# LOC106582765, GDH/6PGL endoplasmic bifunctional protein-like in Salmo salar [A0A1S3P282]

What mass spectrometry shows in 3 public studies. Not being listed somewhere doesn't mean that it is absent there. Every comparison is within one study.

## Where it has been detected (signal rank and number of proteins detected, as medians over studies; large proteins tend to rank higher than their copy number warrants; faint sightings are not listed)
  blood plasma — no. 100 of 370 (1 study)
  blood serum — no. 120 of 440 (1 study)
  pituitary gland — no. 880 of 9400 (1 study)
  telencephalon — no. 1600 of 9700 (1 study)
  optic tectum — no. 1800 of 9400 (1 study)
  medulla oblongata — no. 1800 of 9100 (1 study)
  cerebellum — no. 1900 of 9300 (1 study)